## Saccharomyces cerevisiae SPS100 Sporulation-specific wall maturation protein

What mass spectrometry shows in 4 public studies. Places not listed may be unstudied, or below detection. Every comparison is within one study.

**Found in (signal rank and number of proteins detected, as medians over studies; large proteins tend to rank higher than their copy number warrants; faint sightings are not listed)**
colonies; #1200 of 2500 (1 study)

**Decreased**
psr1 psr2 double deletion vs wild type, in Saccharomyces cerevisiae P1 strain colonies grown 4 days on GMA medium: 2x (n=3)
two-compartment scale-down system with glucose gradients vs single well-mixed chemostat, in glucose-limited chemostat cultures of Saccharomyces cerevisiae CEN.PK113-7D: 2.8x (n=18)
glycerol-evolved clones vs parental strain, grown in the glycerol evolution medium, in diploid wine yeast Saccharomyces cerevisiae cultures grown in the glycerol evolution medium (glycerol, phenylalanine, threonine): 12x (n=3)
oleate vs glucose as carbon source, in whole cells of Saccharomyces cerevisiae strain BY4741: 2.8x (n=4)